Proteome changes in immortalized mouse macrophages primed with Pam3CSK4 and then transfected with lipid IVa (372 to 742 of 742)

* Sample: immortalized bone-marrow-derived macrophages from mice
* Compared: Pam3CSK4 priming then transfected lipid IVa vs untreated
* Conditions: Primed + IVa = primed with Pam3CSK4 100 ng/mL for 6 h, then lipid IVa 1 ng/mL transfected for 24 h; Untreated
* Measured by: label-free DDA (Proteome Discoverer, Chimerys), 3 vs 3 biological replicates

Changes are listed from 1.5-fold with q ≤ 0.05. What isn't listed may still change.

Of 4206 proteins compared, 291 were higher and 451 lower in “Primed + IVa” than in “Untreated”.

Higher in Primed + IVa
Gene	Protein	Fold change	Replicates agreeing
Gabpb2	GA-binding protein subunit beta-2	2x	3/3
Dnajc2	DnaJ homolog subfamily C member 2	2x	3/3
Hmox1	Heme oxygenase 1	2x	3/3
Abracl	Costars family protein ABRACL	2x	3/3
Spout1	28S rRNA (uridine-N(3))-methyltransferase	2x	3/3
Nenf	Neudesin	2x	3/3
Tbcb	Tubulin-folding cofactor B	2x	3/3
Tsen34	tRNA-splicing endonuclease subunit Sen34	2x	3/3
Rnf20	E3 ubiquitin-protein ligase BRE1A	2x	3/3
Psmb9	Proteasome subunit beta type-9	2x	3/3
Oasl2	2'-5'-oligoadenylate synthase-like protein 2	2x	3/3
Tnfaip8	Tumor necrosis factor alpha-induced protein 8	2x	3/3
Wdfy3	WD repeat and FYVE domain-containing protein 3	2x	3/3
Spp1	Osteopontin	2x	3/3
Sqstm1	Sequestosome-1	2x	3/3
Vps16	Vacuolar protein sorting-associated protein 16 homolog	1.9x	3/3
Fyb1	FYN-binding protein 1	1.9x	3/3
Ckap5	Cytoskeleton-associated protein 5	1.9x	3/3
Hikeshi	Protein Hikeshi	1.9x	3/3
Fcho2	F-BAR domain only protein 2	1.9x	3/3
Prdx5	Peroxiredoxin-5, mitochondrial	1.9x	3/3
Grk6	G protein-coupled receptor kinase 6	1.9x	3/3
Rac2	Ras-related C3 botulinum toxin substrate 2	1.9x	3/3
Stap1	Signal-transducing adaptor protein 1	1.9x	3/3
Oas1a	2'-5'-oligoadenylate synthase 1A	1.9x	3/3
Gss	Glutathione synthetase	1.9x	3/3
Rigi	Antiviral innate immune response receptor RIG-I	1.9x	3/3
Necap1	Adaptin ear-binding coat-associated protein 1	1.9x	3/3
Dpy30	Protein dpy-30 homolog	1.9x	3/3
Gk	Glycerol kinase	1.8x	3/3
Dhx58	ATP-dependent RNA helicase DHX58	1.8x	3/3
Ddx21	Nucleolar RNA helicase 2	1.8x	3/3
Eri3	ERI1 exoribonuclease 3	1.8x	3/3
Osbpl11	Oxysterol-binding protein-related protein 11	1.8x	3/3
Gnl1	Guanine nucleotide-binding protein-like 1	1.8x	3/3
Nup58	Nucleoporin p58/p45	1.8x	3/3
Coro1b	Coronin-1B	1.8x	3/3
Exosc10	Exosome complex component 10	1.8x	3/3
Dcun1d5	DCN1-like protein 5	1.8x	3/3
Nadk	NAD kinase	1.8x	3/3
Ccdc124	Coiled-coil domain-containing protein 124	1.8x	3/3
Acot7	Cytosolic acyl coenzyme A thioester hydrolase	1.8x	3/3
Trmt1	tRNA (guanine(26)-N(2))-dimethyltransferase	1.8x	3/3
Rpl22	Large ribosomal subunit protein eL22	1.8x	3/3
Parp14	Protein mono-ADP-ribosyltransferase PARP14	1.8x	3/3
Rps5	Small ribosomal subunit protein uS7	1.7x	3/3
Sdcbp	Syntenin-1	1.7x	3/3
Cblb	E3 ubiquitin-protein ligase CBL-B	1.7x	3/3
Helz2	3'-5' exoribonuclease HELZ2	1.7x	3/3
Dnaaf5	Dynein axonemal assembly factor 5	1.7x	3/3
Adar	Double-stranded RNA-specific adenosine deaminase	1.7x	3/3
Otulin	Ubiquitin thioesterase otulin	1.7x	3/3
Rps23	Small ribosomal subunit protein uS12	1.7x	3/3
Sp100	Nuclear autoantigen Sp-100	1.7x	3/3
Rap2b	Ras-related protein Rap-2b	1.7x	3/3
Dnttip2	Deoxynucleotidyltransferase terminal-interacting protein 2	1.7x	3/3
Synj1	Synaptojanin-1	1.7x	3/3
Mthfr	Methylenetetrahydrofolate reductase (NADPH)	1.7x	3/3
Metap1	Methionine aminopeptidase 1	1.7x	3/3
Eef1a1	Elongation factor 1-alpha 1	1.7x	3/3
Plek	Pleckstrin	1.7x	3/3
Eif4g2	Eukaryotic translation initiation factor 4 gamma 2	1.7x	3/3
Lyz2	Lysozyme C-2	1.7x	3/3
Flna	Filamin-A	1.7x	3/3
Kif5b	Kinesin-1 heavy chain	1.7x	3/3
Gclm	Glutamate--cysteine ligase regulatory subunit	1.7x	3/3
Lipa	Lysosomal acid lipase/cholesteryl ester hydrolase	1.7x	3/3
Rab8b	Ras-related protein Rab-8B	1.7x	3/3
Ube2m	NEDD8-conjugating enzyme Ubc12	1.7x	3/3
Kif2a	Kinesin-like protein KIF2A	1.7x	3/3
Txnrd1	Thioredoxin reductase 1, cytoplasmic	1.7x	3/3
Ist1	IST1 homolog	1.7x	3/3
Ifi35	Interferon-induced 35 kDa protein homolog	1.7x	3/3
Aven	Cell death regulator Aven	1.7x	3/3
Bysl	Bystin	1.7x	3/3
Irf2bpl	Probable E3 ubiquitin-protein ligase IRF2BPL	1.7x	3/3
Oas3	2'-5'-oligoadenylate synthase 3	1.7x	3/3
Caprin1	Caprin-1	1.7x	3/3
Lcp2	Lymphocyte cytosolic protein 2	1.7x	3/3
Flnb	Filamin-B	1.7x	3/3
Esd	S-formylglutathione hydrolase	1.6x	3/3
Ap2m1	AP-2 complex subunit mu	1.6x	3/3
Prdx1	Peroxiredoxin-1	1.6x	3/3
Stat1	Signal transducer and activator of transcription 1	1.6x	3/3
Becn1	Beclin-1	1.6x	3/3
Rrbp1	Ribosome-binding protein 1	1.6x	3/3
Tigar	Fructose-2,6-bisphosphatase TIGAR	1.6x	3/3
Ube2d3	Ubiquitin-conjugating enzyme E2 D3	1.6x	3/3
Cyth4	Cytohesin-4	1.6x	3/3
Rnf213	E3 ubiquitin-protein ligase RNF213	1.6x	3/3
Psmg1	Proteasome assembly chaperone 1	1.6x	3/3
Rbm26	RNA-binding protein 26	1.6x	3/3
Ppip5k2	Inositol hexakisphosphate and diphosphoinositol-pentakisphosphate kinase 2	1.6x	3/3
Zc3h11a	Zinc finger CCCH domain-containing protein 11A	1.6x	3/3
Blvrb	Flavin reductase (NADPH)	1.6x	3/3
Lars1	Leucine--tRNA ligase, cytoplasmic	1.6x	3/3
Hsd17b12	Very-long-chain 3-oxoacyl-CoA reductase	1.6x	3/3
Bax	Apoptosis regulator BAX	1.6x	3/3
Rasal1	RasGAP-activating-like protein 1	1.6x	3/3
Nop2	28S rRNA (cytosine-C(5))-methyltransferase	1.6x	3/3
Rpl14	Large ribosomal subunit protein eL14	1.6x	3/3
Sar1b	Small COPII coat GTPase SAR1B	1.6x	3/3
Apbb1ip	Amyloid beta A4 precursor protein-binding family B member 1-interacting protein	1.6x	3/3
Atp6v1d	V-type proton ATPase subunit D	1.6x	3/3
Arcn1	Coatomer subunit delta	1.6x	3/3
Eef1akmt1	EEF1A lysine methyltransferase 1	1.6x	3/3
Zyx	Zyxin	1.6x	3/3
Agfg1	Arf-GAP domain and FG repeat-containing protein 1	1.6x	3/3
Lpl	Lipoprotein lipase	1.6x	3/3
Cyfip1	Cytoplasmic FMR1-interacting protein 1	1.6x	3/3
Pgk2	Phosphoglycerate kinase 2	1.6x	3/3
Nup133	Nuclear pore complex protein Nup133	1.6x	3/3
Arpc3	Actin-related protein 2/3 complex subunit 3	1.5x	3/3
Eif2b1	Translation initiation factor eIF2B subunit alpha	1.5x	3/3
Ero1a	ERO1-like protein alpha	1.5x	3/3
Plod3	Multifunctional procollagen lysine hydroxylase and glycosyltransferase LH3	1.5x	3/3
Lrrc40	Leucine-rich repeat-containing protein 40	1.5x	3/3
Acsl4	Long-chain-fatty-acid--CoA ligase 4	1.5x	3/3
Ccdc50	Coiled-coil domain-containing protein 50	1.5x	3/3
Ifit3	Interferon-induced protein with tetratricopeptide repeats 3	1.5x	3/3
Plod2	Procollagen-lysine,2-oxoglutarate 5-dioxygenase 2	1.5x	3/3
Hcls1	Hematopoietic lineage cell-specific protein	1.5x	3/3
Ubqln1	Ubiquilin-1	1.5x	3/3
Myd88	Myeloid differentiation primary response protein MyD88	1.5x	3/3
Dck	Deoxycytidine kinase	1.5x	3/3
Ptprj	Receptor-type tyrosine-protein phosphatase eta	1.5x	3/3
Dido1	Death-inducer obliterator 1	1.5x	3/3
Asns	Asparagine synthetase [glutamine-hydrolyzing]	1.5x	3/3
Itpa	Inosine triphosphate pyrophosphatase	1.5x	3/3
Sh3glb1	Endophilin-B1	1.5x	3/3
Ncf4	Neutrophil cytosol factor 4	1.5x	3/3
Nop56	Nucleolar protein 56	1.5x	3/3
Nutf2	Nuclear transport factor 2	1.5x	3/3

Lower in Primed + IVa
Gene name	Name	Fold change	Replicates agreeing
Etfa	Electron transfer flavoprotein subunit alpha, mitochondrial	2.7x	3/3
Atxn3	Ataxin-3	2.7x	3/3
Atp5f1c	ATP synthase F(1) complex subunit gamma, mitochondrial	2.7x	3/3
Stoml2	Stomatin-like protein 2, mitochondrial	2.7x	3/3
Aifm1	Apoptosis-inducing factor 1, mitochondrial	2.7x	3/3
Trpv2	Transient receptor potential cation channel subfamily V member 2	2.7x	3/3
Hsd17b11	Estradiol 17-beta-dehydrogenase 11	2.6x	3/3
Timm44	Mitochondrial import inner membrane translocase subunit TIM44	2.6x	3/3
Acadl	Long-chain specific acyl-CoA dehydrogenase, mitochondrial	2.6x	3/3
Sucla2	Succinate--CoA ligase [ADP-forming] subunit beta, mitochondrial	2.6x	3/3
Pex7	Peroxisomal targeting signal 2 receptor	2.6x	3/3
Pycr2	Pyrroline-5-carboxylate reductase 2	2.6x	3/3
Aco2	Aconitate hydratase, mitochondrial	2.6x	3/3
Slc25a4	ADP/ATP translocase 1	2.6x	3/3
Mmut	Methylmalonyl-CoA mutase, mitochondrial	2.6x	3/3
Cox4i1	Cytochrome c oxidase subunit 4 isoform 1, mitochondrial	2.6x	3/3
Mtpap	Poly(A) RNA polymerase, mitochondrial	2.6x	3/3
Cmss1	Protein CMSS1	2.5x	3/3
Ndufs7	NADH dehydrogenase [ubiquinone] iron-sulfur protein 7, mitochondrial	2.5x	3/3
Dnaja3	DnaJ homolog subfamily A member 3, mitochondrial	2.5x	3/3
Plk1	Serine/threonine-protein kinase PLK1	2.5x	2/2
Ptges2	Prostaglandin E synthase 2	2.5x	3/3
Trappc10	Trafficking protein particle complex subunit 10	2.5x	2/2
Nucks1	Nuclear ubiquitous casein and cyclin-dependent kinase substrate 1	2.5x	3/3
Uqcc2	Ubiquinol-cytochrome c reductase complex assembly factor 2	2.5x	3/3
Pccb	Propionyl-CoA carboxylase beta chain, mitochondrial	2.5x	3/3
Lyrm4	LYR motif-containing protein 4	2.5x	3/3
Tdp1	Tyrosyl-DNA phosphodiesterase 1	2.5x	3/3
Lrrc58	Leucine-rich repeat-containing protein 58	2.5x	2/2
Cdkn1a	Cyclin-dependent kinase inhibitor 1	2.4x	2/2
Aldh2	Aldehyde dehydrogenase, mitochondrial	2.4x	3/3
Nfu1	NFU1 iron-sulfur cluster scaffold homolog, mitochondrial	2.4x	3/3
Gga3	ADP-ribosylation factor-binding protein GGA3	2.4x	3/3
Anapc1	Anaphase-promoting complex subunit 1	2.4x	3/3
Pck2	Phosphoenolpyruvate carboxykinase [GTP], mitochondrial	2.4x	3/3
Pdhx	Pyruvate dehydrogenase protein X component, mitochondrial	2.4x	3/3
Tufm	Elongation factor Tu, mitochondrial	2.4x	3/3
Irak2	Interleukin-1 receptor-associated kinase-like 2	2.4x	2/2
Immt	MICOS complex subunit Mic60	2.4x	3/3
Pold3	DNA polymerase delta subunit 3	2.4x	3/3
Tbc1d2b	TBC1 domain family member 2B	2.4x	2/2
Mgmt	Methylated-DNA--protein-cysteine methyltransferase	2.4x	3/3
Atp5pf	ATP synthase peripheral stalk subunit F6, mitochondrial	2.4x	3/3
Gmeb2	Glucocorticoid modulatory element-binding protein 2	2.4x	2/2
Ptprc	Receptor-type tyrosine-protein phosphatase C	2.4x	3/3
Pts	6-pyruvoyl tetrahydrobiopterin synthase	2.4x	2/2
Fgfr1op2	FGFR1 oncogene partner 2 homolog	2.3x	3/3
Ogdh	2-oxoglutarate dehydrogenase complex component E1	2.3x	3/3
Sdhb	Succinate dehydrogenase [ubiquinone] iron-sulfur subunit, mitochondrial	2.3x	3/3
Oat	Ornithine aminotransferase, mitochondrial	2.3x	3/3
Smndc1	Survival of motor neuron-related-splicing factor 30	2.3x	3/3
Rngtt	mRNA-capping enzyme	2.3x	3/3
Rad23a	UV excision repair protein RAD23 homolog A	2.3x	3/3
Iws1	Protein IWS1 homolog	2.3x	3/3
Ggh	Gamma-glutamyl hydrolase	2.3x	2/2
Mthfd1l	Monofunctional C1-tetrahydrofolate synthase, mitochondrial	2.3x	3/3
Cpsf4	Cleavage and polyadenylation specificity factor subunit 4	2.3x	3/3
Rpap1	RNA polymerase II-associated protein 1	2.3x	3/3
Slc25a12	Electrogenic aspartate/glutamate antiporter SLC25A12, mitochondrial	2.3x	3/3
Mrpl12	Large ribosomal subunit protein bL12m	2.3x	3/3
Suclg1	Succinate--CoA ligase [ADP/GDP-forming] subunit alpha, mitochondrial	2.3x	3/3
Cd48	CD48 antigen	2.3x	3/3
Hadh	Hydroxyacyl-coenzyme A dehydrogenase, mitochondrial	2.3x	3/3
Mrps9	Small ribosomal subunit protein uS9m	2.3x	3/3
Slc16a1	Monocarboxylate transporter 1	2.3x	3/3
Trap1	Heat shock protein 75 kDa, mitochondrial	2.3x	3/3
Tlr7	Toll-like receptor 7	2.2x	3/3
Acadvl	Very long-chain specific acyl-CoA dehydrogenase, mitochondrial	2.2x	3/3
Prdx3	Thioredoxin-dependent peroxide reductase, mitochondrial	2.2x	3/3
Atp5f1d	ATP synthase F(1) complex subunit delta, mitochondrial	2.2x	3/3
Mrpl15	Large ribosomal subunit protein uL15m	2.2x	2/2
Dlst	Dihydrolipoyllysine-residue succinyltransferase component of 2-oxoglutarate dehydrogenase complex, mitochondrial	2.2x	3/3
Atp5f1b	ATP synthase F(1) complex catalytic subunit beta, mitochondrial	2.2x	3/3
Ctdp1	RNA polymerase II subunit A C-terminal domain phosphatase	2.2x	3/3
Lsp1	Lymphocyte-specific protein 1	2.2x	3/3
Akt2	RAC-beta serine/threonine-protein kinase	2.2x	3/3
Gps1	COP9 signalosome complex subunit 1	2.2x	3/3
Dimt1	Dimethyladenosine transferase	2.2x	3/3
Fam32a	Protein FAM32A	2.2x	3/3
Glud1	Glutamate dehydrogenase 1, mitochondrial	2.1x	3/3
Mpst	3-mercaptopyruvate sulfurtransferase	2.1x	3/3
Ech1	Delta(3,5)-Delta(2,4)-dienoyl-CoA isomerase, mitochondrial	2.1x	3/3
Kdm5c	Lysine-specific demethylase 5C	2.1x	3/3
Eif2ak4	eIF-2-alpha kinase GCN2	2.1x	3/3
Cryz	Quinone oxidoreductase	2.1x	3/3
Sqor	Sulfide:quinone oxidoreductase, mitochondrial	2.1x	3/3
Atp5f1a	ATP synthase F(1) complex subunit alpha, mitochondrial	2.1x	3/3
Psme3ip1	PSME3-interacting protein	2.1x	3/3
Acbd5	Acyl-CoA-binding domain-containing protein 5	2.1x	3/3
Poldip2	Polymerase delta-interacting protein 2	2.1x	3/3
Mta1	Metastasis-associated protein MTA1	2.1x	3/3
Pnpt1	Polyribonucleotide nucleotidyltransferase 1, mitochondrial	2.1x	3/3
Slc2a6	Solute carrier family 2, facilitated glucose transporter member 6	2.1x	3/3
Idh3a	Isocitrate dehydrogenase [NAD] subunit alpha, mitochondrial	2.1x	3/3
Kif11	Kinesin-like protein KIF11	2.1x	3/3
Papola	Poly(A) polymerase alpha	2.1x	3/3
Wapl	Wings apart-like protein homolog	2.1x	3/3
Gtf2e1	General transcription factor IIE subunit 1	2.1x	3/3
Echdc1	Ethylmalonyl-CoA decarboxylase	2.1x	3/3
Sf3a1	Splicing factor 3A subunit 1	2.1x	3/3
Rab9a	Ras-related protein Rab-9A	2.1x	3/3
Icam1	Intercellular adhesion molecule 1	2.1x	3/3
Got2	Aspartate aminotransferase, mitochondrial	2.1x	3/3
Acot1	Acyl-coenzyme A thioesterase 1	2.1x	3/3
Cox5a	Cytochrome c oxidase subunit 5A, mitochondrial	2.1x	3/3
Poglut2	Protein O-glucosyltransferase 2	2x	3/3
Pla2g15	Lysosomal phospholipase A and acyltransferase	2x	3/3
Mrps6	Small ribosomal subunit protein bS6m	2x	3/3
Gcat	2-amino-3-ketobutyrate coenzyme A ligase, mitochondrial	2x	3/3
Gpd1l	Glycerol-3-phosphate dehydrogenase 1-like protein	2x	3/3
Thg1l	Probable tRNA(His) guanylyltransferase	2x	3/3
Itsn2	Intersectin-2	2x	3/3
Fmc1	Protein FMC1 homolog	2x	2/2
Nol7	U3 small nucleolar RNA-associated protein NOL7	2x	3/3
Cd44	CD44 antigen	2x	3/3
Dffa	DNA fragmentation factor subunit alpha	2x	3/3
Tars2	Threonine--tRNA ligase, mitochondrial	2x	3/3
Gatad2b	Transcriptional repressor p66-beta	2x	3/3
Arsb	Arylsulfatase B	2x	3/3
Cst3	Cystatin-C	2x	3/3
Ahcyl2	Putative adenosylhomocysteinase 3	2x	3/3
Rcsd1	CapZ-interacting protein	2x	3/3
Nudt21	Cleavage and polyadenylation specificity factor subunit 5	1.9x	3/3
Oxr1	Oxidation resistance protein 1	1.9x	3/3
Utp20	Small subunit processome component 20 homolog	1.9x	3/3
Atp5po	ATP synthase peripheral stalk subunit OSCP, mitochondrial	1.9x	3/3
Rtn4	Reticulon-4	1.9x	3/3
Gclc	Glutamate--cysteine ligase catalytic subunit	1.9x	3/3
Dld	Dihydrolipoyl dehydrogenase, mitochondrial	1.9x	3/3
Eif4e2	Eukaryotic translation initiation factor 4E type 2	1.9x	3/3
Cpox	Oxygen-dependent coproporphyrinogen-III oxidase, mitochondrial	1.9x	3/3
Vdac1	Non-selective voltage-gated ion channel VDAC1	1.9x	3/3
Hadha	Trifunctional enzyme subunit alpha, mitochondrial	1.9x	3/3
Vamp3	Vesicle-associated membrane protein 3	1.9x	3/3
Arl8b	ADP-ribosylation factor-like protein 8B	1.9x	3/3
Wdr74	WD repeat-containing protein 74	1.9x	2/2
Prkaca	cAMP-dependent protein kinase catalytic subunit alpha	1.9x	3/3
Itga4	Integrin alpha-4	1.9x	3/3
Ivd	Isovaleryl-CoA dehydrogenase, mitochondrial	1.8x	3/3
Kpna1	Importin subunit alpha-5	1.8x	3/3
Shmt2	Serine hydroxymethyltransferase, mitochondrial	1.8x	3/3
Hspd1	60 kDa heat shock protein, mitochondrial	1.8x	3/3
H3-5	Histone H3.3C	1.8x	3/3
Hspa9	Stress-70 protein, mitochondrial	1.8x	3/3
Spast	Spastin	1.8x	3/3
Atp5pb	ATP synthase peripheral stalk subunit b, mitochondrial	1.8x	3/3
Abcb1b	ATP-dependent translocase ABCB1	1.8x	3/3
Ppih	Peptidyl-prolyl cis-trans isomerase H	1.8x	3/3
Ube2o	(E3-independent) E2 ubiquitin-conjugating enzyme UBE2O	1.8x	3/3
Noc4l	Nucleolar complex protein 4 homolog	1.8x	3/3
Trim30a	Tripartite motif-containing protein 30A	1.8x	3/3
Pex14	Peroxisomal membrane protein PEX14	1.8x	3/3
Pold2	DNA polymerase delta subunit 2	1.8x	3/3
Snrpb2	U2 small nuclear ribonucleoprotein B''	1.8x	3/3
Gfm1	Elongation factor G, mitochondrial	1.8x	3/3
Zfyve19	Abscission/NoCut checkpoint regulator	1.8x	3/3
Mrps15	Small ribosomal subunit protein uS15m	1.8x	3/3
Usp19	Ubiquitin carboxyl-terminal hydrolase 19	1.8x	3/3
Pi4ka	Phosphatidylinositol 4-kinase alpha	1.8x	3/3
Ccnk	Cyclin-K	1.8x	3/3
Mapk9	Mitogen-activated protein kinase 9	1.8x	3/3
Pura	Transcriptional activator protein Pur-alpha	1.8x	3/3
Lrch4	Leucine-rich repeat and calponin homology domain-containing protein 4	1.8x	3/3
Cyba	Cytochrome b-245 light chain	1.8x	3/3
Spin1	Spindlin-1	1.8x	3/3
Tfam	Transcription factor A, mitochondrial	1.7x	3/3
Gnai3	Guanine nucleotide-binding protein G(i) subunit alpha-3	1.7x	3/3
Nop10	H/ACA ribonucleoprotein complex subunit 3	1.7x	3/3
Dtd2	D-aminoacyl-tRNA deacylase 2	1.7x	3/3
Dglucy	D-glutamate cyclase, mitochondrial	1.7x	3/3
Dlgap4	Disks large-associated protein 4	1.7x	3/3
Fh	Fumarate hydratase, mitochondrial	1.7x	3/3
Fto	Alpha-ketoglutarate-dependent dioxygenase FTO	1.7x	3/3
Atp2b1	Plasma membrane calcium-transporting ATPase 1	1.7x	3/3
Nvl	Nuclear valosin-containing protein-like	1.7x	3/3
Mdh2	Malate dehydrogenase, mitochondrial	1.7x	3/3
Hmgn5	High mobility group nucleosome-binding domain-containing protein 5	1.7x	3/3
Wdr48	WD repeat-containing protein 48	1.7x	3/3
Wdfy2	WD repeat and FYVE domain-containing protein 2	1.7x	3/3
Snx9	Sorting nexin-9	1.7x	3/3
Pals2	Protein PALS2	1.7x	3/3
Mre11	Double-strand break repair protein MRE11	1.7x	3/3
Hmgcl	Hydroxymethylglutaryl-CoA lyase, mitochondrial	1.7x	3/3
Riok2	Serine/threonine-protein kinase RIO2	1.7x	3/3
Asrgl1	Isoaspartyl peptidase/L-asparaginase	1.7x	3/3
Tm9sf2	Transmembrane 9 superfamily member 2	1.7x	3/3
Comt	Catechol O-methyltransferase	1.7x	3/3
Mphosph6	M-phase phosphoprotein 6	1.7x	3/3
Nav1	Neuron navigator 1	1.7x	3/3
Dlat	Dihydrolipoyllysine-residue acetyltransferase component of pyruvate dehydrogenase complex, mitochondrial	1.7x	3/3
Thoc1	THO complex subunit 1	1.7x	3/3
Nln	Neurolysin, mitochondrial	1.7x	3/3
Mthfd2	Bifunctional methylenetetrahydrofolate dehydrogenase/cyclohydrolase, mitochondrial	1.7x	3/3
Slc25a5	ADP/ATP translocase 2	1.6x	3/3
Ube2q2	Ubiquitin-conjugating enzyme E2 Q2	1.6x	3/3
Anxa11	Annexin A11	1.6x	3/3
Lmnb2	Lamin-B2	1.6x	3/3
Rin2	Ras and Rab interactor 2	1.6x	3/3
Ppat	Amidophosphoribosyltransferase	1.6x	3/3
Utp25	U3 small nucleolar RNA-associated protein 25 homolog	1.6x	3/3
Rrm1	Ribonucleoside-diphosphate reductase large subunit	1.6x	3/3
Specc1l	Cytospin-A	1.6x	3/3
Smpdl3b	Acid sphingomyelinase-like phosphodiesterase 3b	1.6x	3/3
Zw10	Centromere/kinetochore protein zw10 homolog	1.6x	3/3
Eno3	Beta-enolase	1.6x	3/3
Tsnax	Translin-associated protein X	1.6x	3/3
Smg8	Nonsense-mediated mRNA decay factor SMG8	1.6x	3/3
Vps52	Vacuolar protein sorting-associated protein 52 homolog	1.6x	3/3
Bsg	Basigin	1.6x	3/3
Trip13	Pachytene checkpoint protein 2 homolog	1.6x	3/3
Dock7	Dedicator of cytokinesis protein 7	1.6x	3/3
Sod1	Superoxide dismutase [Cu-Zn]	1.6x	3/3
Rnaseh2a	Ribonuclease H2 subunit A	1.6x	3/3
Dera	Deoxyribose-phosphate aldolase	1.6x	3/3
Pabpn1	Polyadenylate-binding protein 2	1.6x	3/3
Tiprl	TIP41-like protein	1.6x	3/3
Papss1	Bifunctional 3'-phosphoadenosine 5'-phosphosulfate synthase 1	1.6x	3/3
Exoc7	Exocyst complex component 7	1.6x	3/3
Q9D937	Uncharacterized protein C11orf98 homolog	1.6x	3/3
Hps5	BLOC-2 complex member HPS5	1.6x	3/3
Commd8	COMM domain-containing protein 8	1.6x	3/3
Hspe1	10 kDa heat shock protein, mitochondrial	1.6x	3/3
Man2b1	Lysosomal alpha-mannosidase	1.6x	3/3
Spart	Spartin	1.6x	3/3
H1-5	Histone H1.5	1.6x	3/3
Dhdh	Trans-1,2-dihydrobenzene-1,2-diol dehydrogenase	1.6x	3/3
Mrpl37	Large ribosomal subunit protein mL37	1.6x	3/3
Map2k3	Dual specificity mitogen-activated protein kinase kinase 3	1.6x	3/3
Nup160	Nuclear pore complex protein Nup160	1.5x	3/3
Zranb2	Zinc finger Ran-binding domain-containing protein 2	1.5x	3/3
Cs	Citrate synthase, mitochondrial	1.5x	3/3
Rps6ka1	Ribosomal protein S6 kinase alpha-1	1.5x	3/3
Lrp1	Prolow-density lipoprotein receptor-related protein 1	1.5x	3/3
Cdk5rap3	CDK5 regulatory subunit-associated protein 3	1.5x	3/3
Hnrnpul2	Heterogeneous nuclear ribonucleoprotein U-like protein 2	1.5x	3/3
Ccdc9	Coiled-coil domain-containing protein 9	1.5x	3/3
Rad50	DNA repair protein RAD50	1.5x	3/3
Inf2	Inverted formin-2	1.5x	3/3